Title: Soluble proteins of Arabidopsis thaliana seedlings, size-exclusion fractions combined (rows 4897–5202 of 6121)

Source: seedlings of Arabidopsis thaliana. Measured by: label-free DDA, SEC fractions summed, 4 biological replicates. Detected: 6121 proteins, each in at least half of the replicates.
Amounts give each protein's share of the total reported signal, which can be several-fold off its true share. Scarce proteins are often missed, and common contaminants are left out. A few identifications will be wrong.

4897. RNA-binding (RRM/RBD/RNP motifs) family protein (AT3G13224) [0.85 ppm]
4898. GDSL esterase/lipase At1g28610 (At1g28610) [0.85 ppm]
4899. ESCRT-related protein CHMP1B (CHMP1B) [0.85 ppm]
4900. Large ribosomal subunit protein uL2my, C-terminal part (RPL2-C) [0.84 ppm]
4901. Probable complex I intermediate-associated protein 30 (At1g17350) [0.84 ppm]
4902. Beta-galactosidase 10 (BGAL10) [0.84 ppm]
4903. Putative lysine decarboxylase family protein (At1g50575) [0.84 ppm]
4904. Kinesin-like protein KIN-14M (KIN14M) [0.84 ppm]
4905. Mitogen-activated protein kinase 12 (MPK12) [0.84 ppm]
4906. FG-GAP repeat-containing protein (At3g51050) [0.84 ppm]
4907. Aspartic proteinase A2 (APA2) [0.84 ppm]
4908. Peptidyl-prolyl cis-trans isomerase CYP22 (CYP22) [0.84 ppm]
4909. ATP-dependent 6-phosphofructokinase 2 (PFK2) [0.84 ppm]
4910. Glycolipid transfer protein 1 (GLTP1) [0.83 ppm]
4911. Lysine-specific demethylase JMJ14 (JMJ14) [0.83 ppm]
4912. PLASMODESMATA CALLOSE-BINDING PROTEIN 2 (PDCB2) [0.83 ppm]
4913. Transmembrane 9 superfamily member 11 (TMN11) [0.83 ppm]
4914. Monodehydroascorbate reductase 4, peroxisomal (MDAR4) [0.83 ppm]
4915. GDSL esterase/lipase 22 (GLL22) [0.83 ppm]
4916. Protein farnesyltransferase subunit beta (FTB) [0.83 ppm]
4917. AGC (cAMP-dependent, cGMP-dependent and protein kinase C) kinase family protein (AT4G33080) [0.82 ppm]
4918. Cellulose synthase A catalytic subunit 1 [UDP-forming] (CESA1) [0.82 ppm]
4919. RNA-binding (RRM/RBD/RNP motifs) family protein (At3g21215) [0.82 ppm]
4920. Zinc finger CCCH domain-containing protein 24 (At2g28450) [0.81 ppm]
4921. NAD(P)-binding Rossmann-fold superfamily protein (AT4G33360) [0.81 ppm]
4922. Cysteine-rich repeat secretory protein 55 (CRRSP55) [0.81 ppm]
4923. Non-specific lipid transfer protein GPI-anchored 31 (LTPG31) [0.81 ppm]
4924. Lipase-like PAD4 (PAD4) [0.81 ppm, seen in 3 of 4]
4925. O-Glycosyl hydrolases family 17 protein (At3g55430) [0.81 ppm]
4926. ABSCISIC ACID-INSENSITIVE 5-like protein 2 (DPBF3) [0.8 ppm]
4927. Indole-3-acetic acid-amido synthetase GH3.6 (GH3.6/GH3.5) [0.8 ppm]
4928. Pentatricopeptide repeat (PPR) superfamily protein (AT5G24060) [0.8 ppm]
4929. Protein DEHYDRATION-INDUCED 19 (DI19-1) [0.8 ppm]
4930. Serine/arginine-rich splicing factor RSZ21 (RSZ21) [0.8 ppm, seen in 3 of 4]
4931. Transcription factor TGA2 (TGA2) [0.8 ppm]
4932. Protein ROOT HAIR DEFECTIVE 3 homolog 2 (At5g45160) [0.8 ppm]
4933. Dihomomethionine N-hydroxylase (CYP79F1) [0.8 ppm]
4934. Histone deacetylase complex subunit SAP18 (At2g45640) [0.79 ppm]
4935. DNA repair protein XRCC4 (XRCC4) [0.79 ppm]
4936. Ras-related protein RABA1a (RABA1A) [0.79 ppm]
4937. evolutionarily conserved C-terminal region 7 (AT3G17330) [0.79 ppm]
4938. Probable NAD(P)H dehydrogenase (quinone) FQR1-like 3 (At5g58800) [0.79 ppm]
4939. UDP-glycosyltransferase 79B9 (UGT79B9) [0.78 ppm]
4940. G-box-binding factor 1 (GBF1) [0.78 ppm]
4941. Synaptotagmin-5 (SYT5) [0.78 ppm]
4942. Protein AE7 (AE7) [0.78 ppm]
4943. Myosin-11 (XI-E) [0.78 ppm]
4944. Senescence-associated carboxylesterase 101 (SAG101) [0.78 ppm]
4945. Protein kinase superfamily protein (At4g24100) [0.78 ppm]
4946. Subtilisin-like protease SBT5.3 (AIR3) [0.78 ppm]
4947. Ubiquitin-conjugating enzyme E2 6 (UBC6) [0.78 ppm]
4948. Mannosyl-oligosaccharide 1,2-alpha-mannosidase MNS3 (MNS3) [0.77 ppm]
4949. myosin heavy chain-related (AT2G14680) [0.77 ppm]
4950. TRAF-like superfamily protein (AT3G11950.2) [0.77 ppm]
4951. BEST Arabidopsis thaliana protein match is: embryo defective 1703 (TAIR:AT3G61780.1) (AT4G15820.1) [0.77 ppm, seen in 3 of 4]
4952. secE/sec61-gamma protein transport protein (AT4G24920) [0.77 ppm]
4953. FUNCTIONS IN: molecular_function unknown (At3g01160) [0.77 ppm]
4954. Probable pectate lyase 1 (At1g04680) [0.77 ppm]
4955. Glutaredoxin-C3 (GRXC3) [0.77 ppm]
4956. PHD finger protein-related (AT4G23860) [0.76 ppm]
4957. Protein translocase subunit SECA2, chloroplastic (SECA2) [0.76 ppm, seen in 3 of 4]
4958. unknown protein (At5g04910) [0.76 ppm]
4959. Pentatricopeptide repeat-containing protein At2g18940, chloroplastic (At2g18940) [0.76 ppm]
4960. DExH-box ATP-dependent RNA helicase DExH7, chloroplastic (At1g58060) [0.76 ppm]
4961. NAD(P)-binding Rossmann-fold superfamily protein (At5g58750) [0.76 ppm]
4962. Protein THYLAKOID ASSEMBLY 8, chloroplastic (THA8) [0.76 ppm]
4963. alpha/beta-Hydrolases superfamily protein (At1g52700) [0.76 ppm]
4964. Ran BP2/NZF zinc finger-like superfamily protein (At3g15680) [0.75 ppm]
4965. Aldehyde dehydrogenase family 3 member H1 (ALDH3H1) [0.75 ppm]
4966. Probable methyltransferase PMT24 (At1g29470) [0.75 ppm]
4967. Peroxidase 30 (PER30) [0.75 ppm]
4968. exocyst subunit exo70 family protein F1 (At5g50380) [0.75 ppm]
4969. PTI1-like tyrosine-protein kinase 1 (PTI11) [0.75 ppm]
4970. Ubiquitin system component Cue protein (AT1G27752) [0.75 ppm]
4971. expressed protein localized to the inner membrane of the chloroplast. (At1g42960) [0.75 ppm]
4972. Eukaryotic aspartyl protease family protein (At5g19110) [0.75 ppm]
4973. Vesicle-associated protein 1-1 (PVA11) [0.75 ppm]
4974. Ras-related protein RABA1c (RABA1C) [0.75 ppm]
4975. NagB/RpiA/CoA transferase-like superfamily protein (At1g48970) [0.75 ppm, seen in 3 of 4]
4976. Transducin/WD40 repeat-like superfamily protein (At2g20330) [0.74 ppm]
4977. NAD(P)-binding Rossmann-fold superfamily protein (At3g50560) [0.74 ppm]
4978. Ankyrin repeat domain-containing protein EMB506, chloroplastic (EMB506) [0.74 ppm]
4979. Cytochrome P450 84A1 (CYP84A1) [0.74 ppm]
4980. Very-long-chain enoyl-CoA reductase (ECR) [0.73 ppm]
4981. PHAF1 protein At3g51130 (At3g51130) [0.73 ppm]
4982. RNA-binding (RRM/RBD/RNP motifs) family protein (AT5G46870.1) [0.73 ppm]
4983. Carboxyl-terminal-processing peptidase 1, chloroplastic (CTPA1) [0.73 ppm]
4984. aspartate-glutamate racemase family (At1g15410) [0.73 ppm]
4985. Lactoylglutathione lyase / glyoxalase I family protein (At1g64185) [0.73 ppm]
4986. Serine carboxypeptidase-like 51 (SCPL51) [0.72 ppm]
4987. Probable tRNA N6-adenosine threonylcarbamoyltransferase, mitochondrial (GCP1) [0.72 ppm]
4988. Mediator of RNA polymerase II transcription subunit 14 (MED14) [0.72 ppm]
4989. Structural maintenance of chromosomes protein 3 (SMC3) [0.72 ppm, seen in 3 of 4]
4990. F-box/LRR-repeat protein At1g67190 (At1g67190) [0.72 ppm]
4991. Probable histone H2A.5 (At5g27670) [0.71 ppm]
4992. unknown protein (At1g08580) [0.71 ppm]
4993. DEAD-box ATP-dependent RNA helicase 57 (RH57) [0.71 ppm]
4994. Reticulon-like protein B4 (RTNLB4) [0.71 ppm]
4995. Thioredoxin-like protein AAED1, chloroplastic (At2g37240) [0.71 ppm]
4996. Glycerol-3-phosphate dehydrogenase [NAD(+)] 1, chloroplastic (DHAPRD) [0.71 ppm]
4997. NADH dehydrogenase [ubiquinone] 1 alpha subcomplex subunit 9, mitochondrial (At2g20360) [0.71 ppm]
4998. glycosyltransferase family protein 28 (AT4G16710) [0.71 ppm]
4999. Kinesin-like protein KIN-14N (KIN14N) [0.7 ppm, seen in 3 of 4]
5000. Thiamine phosphate phosphatase-like protein (At4g29530) [0.7 ppm]
5001. alpha/beta-Hydrolases superfamily protein (AT3G24420.1) [0.7 ppm]
5002. RNA-binding KH domain-containing protein RCF3 (RCF3) [0.7 ppm]
5003. Protein HHL1, chloroplastic (HHL1) [0.7 ppm]
5004. DNAJ heat shock family protein (At2g20560) [0.7 ppm]
5005. Mitogen activated protein kinase kinase kinase-related (AT3G58640) [0.7 ppm]
5006. Haloacid dehalogenase-like hydrolase (HAD) superfamily protein (AT5G02230) [0.7 ppm]
5007. SMAD/FHA domain-containing protein (At5g38840) [0.7 ppm]
5008. Probable receptor-like protein kinase At1g11050 (At1g11050) [0.7 ppm]
5009. Cyclin-dependent kinase B1-2 (CDKB1-2) [0.69 ppm]
5010. CRM-domain containing factor CFM2, chloroplastic (CFM2) [0.69 ppm]
5011. Thioredoxin domain-containing protein PLP3A (PLP3A) [0.69 ppm]
5012. Zinc finger CCCH domain-containing protein 36 (At3g12130) [0.69 ppm]
5013. zinc finger (C2H2 type) family protein (At2g36930) [0.69 ppm]
5014. Arginyl-tRNA--protein transferase 1 (ATE1) [0.69 ppm, seen in 3 of 4]
5015. Protein S40-7 (S40-7) [0.69 ppm]
5016. Peroxisomal membrane protein 11E (PEX11E) [0.69 ppm]
5017. Vegetative storage protein 2 (VSP2) [0.69 ppm]
5018. Dirigent protein 20 (DIR20) [0.69 ppm]
5019. Leucine-rich repeat extensin-like protein 4 (LRX4) [0.69 ppm]
5020. Eukaryotic aspartyl protease family protein (AT5G43100.1) [0.68 ppm]
5021. Patched family protein (AT4G38350.1) [0.68 ppm]
5022. F-box/kelch-repeat protein At1g57790 (At1g57790) [0.68 ppm]
5023. Syntaxin-22 (SYP22) [0.68 ppm]
5024. Protein CHUP1, chloroplastic (CHUP1) [0.68 ppm]
5025. Jacalin-related lectin 20 (JAL20) [0.68 ppm]
5026. RNA-binding motif protein 25 (RBM25) [0.68 ppm]
5027. Heat stress transcription factor B-2b (HSFB2B) [0.68 ppm]
5028. Eukaryotic protein of unknown function (DUF842) (At2g31725) [0.68 ppm]
5029. Nuclear pore complex protein NUP43 (NUP43) [0.68 ppm]
5030. unknown protein (At3g59840) [0.67 ppm, seen in 2 of 4]
5031. unknown protein (At5g58990) [0.67 ppm]
5032. Mini-chromosome maintenance complex-binding protein (ETG1) [0.67 ppm, seen in 3 of 4]
5033. Probable fructokinase-4 (At3g59480) [0.67 ppm, seen in 2 of 4]
5034. MDIS1-interacting receptor like kinase 2 (MIK2) [0.67 ppm]
5035. Pectinesterase/pectinesterase inhibitor 18 (PME18) [0.67 ppm]
5036. unknown protein (At5g51840) [0.67 ppm, seen in 3 of 4]
5037. Rhodanese-like domain-containing protein 4, chloroplastic (STR4) [0.67 ppm]
5038. GPI-anchored protein LLG1 (LLG1) [0.67 ppm]
5039. Polyketide cyclase / dehydrase and lipid transport protein (AT4G01650) [0.66 ppm]
5040. Haloacid dehalogenase-like hydrolase (HAD) superfamily protein (At2g32150) [0.66 ppm]
5041. THO complex subunit 1 (THO1) [0.66 ppm]
5042. Ubiquitin carboxyl-terminal hydrolase 3 (UBP3/UBP4) [0.66 ppm]
5043. PLAT domain-containing protein 1 (PLAT1) [0.66 ppm]
5044. Pectin lyase-like superfamily protein (AT3G55140) [0.66 ppm, seen in 3 of 4]
5045. Transducin/WD40 repeat-like superfamily protein (At5g63010) [0.66 ppm, seen in 3 of 4]
5046. Phosphoinositide phosphatase SAC7 (SAC7) [0.66 ppm]
5047. TRAF-like family protein (At1g58270) [0.66 ppm]
5048. Beta-fructofuranosidase, insoluble isoenzyme CWINV3 (CWINV3) [0.66 ppm]
5049. Gamma-soluble NSF attachment protein (GSNAP) [0.65 ppm]
5050. Protein LEO1 homolog (VIP4) [0.65 ppm, seen in 3 of 4]
5051. Serine/threonine-protein kinase Rio1 (AT5G37350) [0.65 ppm]
5052. Phragmoplastin DRP1B (DRP1B) [0.65 ppm]
5053. Oxysterol-binding protein-related protein 3A (ORP3A) [0.65 ppm]
5054. Brassinosteroid-related acyltransferase 1 (BAT1) [0.65 ppm]
5055. Ubiquitin-related modifier 1 homolog 2 (URM1-2) [0.65 ppm]
5056. FUNCTIONS IN: molecular_function unknown (At1g04200) [0.65 ppm, seen in 3 of 4]
5057. Probable 3-hydroxyisobutyryl-CoA hydrolase 3 (At2g30660) [0.65 ppm, seen in 3 of 4]
5058. AT5G35690.1 [0.65 ppm]
5059. Anaphase-promoting complex subunit 6 (APC6) [0.65 ppm]
5060. ADP-ribosylation factor-like protein 2 (ARL2) [0.65 ppm]
5061. tRNA wybutosine-synthesizing protein 2/3/4 (At4g04670) [0.65 ppm]
5062. UDP-glycosyltransferase 89A2 (UGT89A2) [0.65 ppm, seen in 3 of 4]
5063. Myosin-14 (XI-H) [0.64 ppm]
5064. Mitotic checkpoint protein BUB3.1 (BUB3.1) [0.64 ppm]
5065. Rhomboid-like protein 15 (RBL15) [0.64 ppm]
5066. Transmembrane 9 superfamily member 3 (TMN3/TMN2) [0.64 ppm]
5067. Subtilisin-like protease SBT1.6 (SBT1.6) [0.64 ppm]
5068. ATP-citrate synthase alpha chain protein 2 (ACLA-2) [0.64 ppm]
5069. Protein DELETION OF SUV3 SUPPRESSOR 1(I) (DSS1(I)) [0.64 ppm, seen in 2 of 4]
5070. Cytochrome P450 71B26 (CYP71B26) [0.64 ppm]
5071. Allene oxide cyclase 3, chloroplastic (AOC3) [0.64 ppm, seen in 3 of 4]
5072. BEST Arabidopsis thaliana protein match is: copper ion binding (TAIR:AT4G32610.1) (AT2G25670) [0.64 ppm]
5073. N-terminal acetyltransferase B complex catalytic subunit NAA20 (NAA20) [0.64 ppm]
5074. Cytochrome b-c1 complex subunit 7-1, mitochondrial (QCR7-1) [0.64 ppm]
5075. Protein ABC transporter 1, mitochondrial (ABC1) [0.64 ppm]
5076. unknown protein (At3g02420) [0.64 ppm]
5077. Endo-1,4-beta-xylanase 5 (XYN5) [0.64 ppm, seen in 3 of 4]
5078. Formyltetrahydrofolate deformylase 1, mitochondrial (PURU1) [0.63 ppm]
5079. 14-3-3-like protein GF14 omicron (GRF11) [0.63 ppm, seen in 3 of 4]
5080. Chloroplastic group IIB intron splicing facilitator CRS2-B, chloroplastic (CRS2B) [0.63 ppm]
5081. Kinase-related protein of unknown function (DUF1296) (AT3G13990) [0.63 ppm]
5082. unknown protein (At3g02220) [0.63 ppm]
5083. FUNCTIONS IN: molecular_function unknown (AT2G40316.1) [0.63 ppm]
5084. PsbP domain-containing protein 3, chloroplastic (PPD3) [0.63 ppm, seen in 2 of 4]
5085. Protein kinase superfamily protein with octicosapeptide/Phox/Bem1p domain (AT1G16270) [0.63 ppm]
5086. M phase phosphoprotein 10 (MPP10) [0.63 ppm]
5087. Chorismate mutase 3, chloroplastic (CM3) [0.62 ppm, seen in 3 of 4]
5088. CDK5RAP3 protein homolog (At5g06830) [0.62 ppm]
5089. WPP domain-associated protein (WAP) [0.62 ppm, seen in 3 of 4]
5090. Putative 1-phosphatidylinositol-3-phosphate 5-kinase FAB1D (FAB1D) [0.62 ppm]
5091. unknown protein (At4g35905) [0.62 ppm]
5092. U4/U6 small nuclear ribonucleoprotein Prp31 homolog (PRP31) [0.62 ppm]
5093. Small ribosomal subunit protein uS2y (RPSaB) [0.62 ppm]
5094. Katanin p80 WD40 repeat-containing subunit B1 homolog KTN80.3 (KTN80.3/KTN80.4) [0.62 ppm]
5095. Filament-like plant protein 3 (FPP3) [0.62 ppm]
5096. NAD(P)H-quinone oxidoreductase subunit I, chloroplastic (ndhI) [0.62 ppm]
5097. unknown protein (At5g58510) [0.62 ppm]
5098. Cyclin-dependent kinase D-2 (CDKD-2) [0.61 ppm]
5099. 3-ketoacyl-CoA synthase 10 (FDH) [0.61 ppm, seen in 3 of 4]
5100. AP-3 complex subunit mu (AP3M) [0.61 ppm]
5101. Cysteine-rich receptor-like protein kinase 19 (CRK19) [0.61 ppm]
5102. light harvesting complex photosystem II subunit 6 (AT1G15820.1) [0.61 ppm]
5103. Putative clathrin assembly protein At5g35200 (At5g35200) [0.61 ppm]
5104. catalytics (At5g11560) [0.61 ppm]
5105. Histone H2B.10 (At5g22880) [0.61 ppm]
5106. Arogenate dehydratase/prephenate dehydratase 1, chloroplastic (ADT1) [0.61 ppm]
5107. FUNCTIONS IN: binding (AT1G30240) [0.61 ppm]
5108. Dihydrodipicolinate reductase-like protein CRR1, chloroplastic (DAPB3) [0.61 ppm, seen in 3 of 4]
5109. KH domain-containing protein At4g26480 (At4g26480) [0.61 ppm]
5110. Cation-chloride cotransporter 1 (CCC1) [0.61 ppm]
5111. Prefoldin chaperone subunit family protein (AT1G26660) [0.61 ppm]
5112. AT-hook motif nuclear-localized protein 13 (AHL13) [0.61 ppm]
5113. Ribosomal protein L33 family protein (AT3G06320) [0.6 ppm, seen in 3 of 4]
5114. Protein RAE1 (RAE1) [0.6 ppm]
5115. S-adenosyl-L-methionine-dependent methyltransferases superfamily protein (At2g27590) [0.6 ppm]
5116. FACT complex subunit SPT16 (SPT16) [0.6 ppm, seen in 3 of 4]
5117. Arogenate dehydratase 4, chloroplastic (ADT4) [0.6 ppm]
5118. Probable ATP-dependent DNA helicase CHR12 (CHR12) [0.6 ppm]
5119. COP1-interacting protein-related (AT1G72410) [0.6 ppm]
5120. S-adenosyl-L-methionine-dependent methyltransferases superfamily protein (AT3G54150.1) [0.6 ppm]
5121. Sulfiredoxin, chloroplastic/mitochondrial (SRX) [0.6 ppm]
5122. TOM1-like protein 4 (TOL4) [0.6 ppm]
5123. Protein ADP-ribosyltransferase PARP3 (PARP3) [0.6 ppm]
5124. RNA-binding (RRM/RBD/RNP motifs) family protein (At1g14340) [0.6 ppm]
5125. Nuclear transcription factor Y subunit B-3 (NFYB3/NFYB2) [0.59 ppm]
5126. Anthocyanidin 3-O-glucoside 2'''-O-xylosyltransferase (A3G2XYLT) [0.59 ppm, seen in 3 of 4]
5127. Cobalamin biosynthesis CobW-like protein (At1g26520) [0.59 ppm]
5128. Photosystem II D2 protein (psbD) [0.59 ppm]
5129. Probable WRKY transcription factor 20 (WRKY20) [0.59 ppm, seen in 3 of 4]
5130. Probable pectinesterase/pectinesterase inhibitor 12 (PME12) [0.59 ppm]
5131. Autophagy protein 5 (ATG5) [0.59 ppm, seen in 3 of 4]
5132. Polyketide cyclase/dehydrase and lipid transport superfamily protein (At5g28010) [0.59 ppm]
5133. alpha/beta-Hydrolases superfamily protein (AT4G15955) [0.59 ppm]
5134. GTPase LSG1-1 (LSG1-1) [0.59 ppm]
5135. V-type proton ATPase subunit a1 (VHA-a1) [0.59 ppm]
5136. Calmodulin-binding protein 60 C (CBP60C) [0.58 ppm]
5137. Ribosomal RNA processing Brix domain protein (At4g01560) [0.58 ppm, seen in 3 of 4]
5138. Pentatricopeptide repeat-containing protein At1g15510, chloroplastic (PCMP-H73) [0.58 ppm, seen in 3 of 4]
5139. RNA polymerase I specific transcription initiation factor RRN3 protein (At2g34750) [0.58 ppm, seen in 3 of 4]
5140. 2S seed storage protein 5 (SESA5) [0.58 ppm]
5141. Dual specificity protein kinase YAK1 homolog (YAK1) [0.58 ppm]
5142. Triose phosphate/phosphate translocator TPT, chloroplastic (TPT) [0.58 ppm]
5143. Kinesin-like protein KIN-5A (KIN5A) [0.58 ppm]
5144. Ras-related protein RABA2d (RABA2D) [0.57 ppm]
5145. UDP-glycosyltransferase 76E9 (UGT76E9) [0.57 ppm, seen in 3 of 4]
5146. Large ribosomal subunit protein uL29x (RPL35C) [0.57 ppm, seen in 3 of 4]
5147. Protein yippee-like At3g11230 (At3g11230) [0.57 ppm]
5148. zinc finger protein-related (At1g01930) [0.57 ppm]
5149. Kinesin-like protein KIN-UB (KINUB) [0.57 ppm]
5150. Pectinesterase 31 (PME31) [0.57 ppm]
5151. UDP-glucose 4-epimerase 5 (UGE5) [0.57 ppm, seen in 3 of 4]
5152. Class I peptide chain release factor (AT1G33330.1) [0.57 ppm]
5153. GDSL esterase/lipase At5g45920 (At5g45920) [0.57 ppm]
5154. Plant protein of unknown function (DUF936) (At1g08760) [0.57 ppm]
5155. Protein SRC2 homolog (SRC2) [0.56 ppm, seen in 3 of 4]
5156. Probable pectin methylesterase CGR2 (CGR2) [0.56 ppm]
5157. Metal-dependent phosphohydrolase (At1g17330) [0.56 ppm, seen in 3 of 4]
5158. unknown protein (AT5G55210.1) [0.56 ppm, seen in 3 of 4]
5159. Protein of unknown function (DUF726) (AT4G36210) [0.56 ppm]
5160. Peroxidase 73 (PER73) [0.56 ppm]
5161. Protein AUXIN SIGNALING F-BOX 3 (AFB3) [0.56 ppm, seen in 3 of 4]
5162. Disease resistance protein RPP5 (RPP5) [0.56 ppm]
5163. 5-3 exonuclease family protein (AT3G52050) [0.56 ppm]
5164. Molecular chaperone Hsp40/DnaJ family protein (AT1G80030) [0.56 ppm]
5165. Dynamin-like protein ARC5 (ARC5) [0.56 ppm]
5166. Probable manganese-transporting ATPase PDR2 (PDR2) [0.56 ppm]
5167. DNA-directed RNA polymerase 2, chloroplastic/mitochondrial (RPOT2) [0.56 ppm, seen in 2 of 4]
5168. Surfeit locus protein 6 (AT5G05210) [0.56 ppm, seen in 3 of 4]
5169. ATP-dependent Clp protease adapter protein CLPS1, chloroplastic (CPLS1) [0.56 ppm]
5170. Lung seven transmembrane receptor family protein (AT5G42090.1) [0.56 ppm]
5171. THO complex subunit 7B (THO7B) [0.55 ppm]
5172. Protein RDM1 (RDM1) [0.55 ppm]
5173. Zinc finger CCCH domain-containing protein 33 (ZFN1) [0.55 ppm]
5174. Early nodulin-like protein 13 (ENODL13) [0.55 ppm]
5175. Uncharacterized oxidoreductase At1g06690, chloroplastic (At1g06690) [0.55 ppm]
5176. 15.4 kDa class V heat shock protein (HSP15.4) [0.55 ppm, seen in 3 of 4]
5177. Hevein-like preproprotein (HEL) [0.55 ppm]
5178. Protein of unknown function DUF106, transmembrane (At4g12590) [0.55 ppm, seen in 3 of 4]
5179. RNA ligase/cyclic nucleotide phosphodiesterase family protein (At4g18940) [0.55 ppm]
5180. Transcription initiation factor TFIID subunit 5 (TAF5) [0.55 ppm]
5181. microsomal glutathione s-transferase, putative (AT1G65820) [0.55 ppm, seen in 3 of 4]
5182. unknown protein (AT1G47278) [0.55 ppm]
5183. Fatty acid amide hydrolase (FAAH) [0.54 ppm]
5184. Integral membrane Yip1 family protein (AT2G39805) [0.54 ppm]
5185. Tyrosine transaminase family protein (At4g28410) [0.54 ppm, seen in 3 of 4]
5186. ARM repeat superfamily protein (AT4G30990) [0.54 ppm]
5187. Phospholipase D delta (PLDDELTA) [0.54 ppm]
5188. ARM repeat superfamily protein (AT3G01400) [0.54 ppm]
5189. Anaphase-promoting complex subunit 1 (APC1) [0.54 ppm, seen in 3 of 4]
5190. Quinoprotein amine dehydrogenase, beta chain-like (AT3G61480) [0.54 ppm]
5191. Probable methyltransferase PMT1 (At3g23300/At4g14360) [0.54 ppm]
5192. ubiquitin-associated (UBA)/TS-N domain-containing protein (At2g12550) [0.54 ppm]
5193. Radical SAM superfamily protein (At5g63290) [0.54 ppm]
5194. 2-methoxy-6-polyprenyl-1,4-benzoquinol methylase, mitochondrial (COQ5) [0.54 ppm]
5195. TATA-box-binding protein 1 (TBP1) [0.54 ppm]
5196. unknown protein (AT3G49990.1) [0.53 ppm]
5197. Nuclear transport factor 2 (NTF2) family protein (AT5G04830) [0.53 ppm]
5198. Leucine-rich repeat extensin-like protein 5 (LRX5) [0.53 ppm, seen in 3 of 4]
5199. Disease resistance protein RPP13 (RPP13/RPP13L2) [0.53 ppm]
5200. ARM repeat superfamily protein (At2g34357) [0.53 ppm]
5201. Proteasome maturation factor UMP1 (AT5G38660) [0.53 ppm, seen in 3 of 4]
5202. Pentatricopeptide repeat-containing protein At1g10270 (GRP23) [0.53 ppm]